**Macaca fascicularis STOM – PHB domain-containing protein**

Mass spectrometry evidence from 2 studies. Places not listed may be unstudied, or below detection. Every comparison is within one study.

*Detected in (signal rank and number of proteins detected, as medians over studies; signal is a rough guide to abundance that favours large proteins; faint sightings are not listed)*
• spinal cord [rank 1400 of 5200 (1 study)]
• cerebral cortex [rank 1700 of 5300 (1 study)]
• sperm [rank 950 of 1500 (1 study)]